== Os10g0571200 (Pyruvate kinase), Oryza sativa ==

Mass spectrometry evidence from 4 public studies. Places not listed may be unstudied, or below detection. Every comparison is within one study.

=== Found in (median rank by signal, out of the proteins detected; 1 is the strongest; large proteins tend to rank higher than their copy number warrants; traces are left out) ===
cultured cells — rank 260 of 1900 (1 study)
seedling — rank 1600 of 4200 (1 study)
leaf — rank 2500 of 7700 (2 studies, 1300 to 3700)

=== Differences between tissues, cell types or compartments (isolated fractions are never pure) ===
seed vs leaf, in Oryza sativa: 2.1-fold lower (n=3)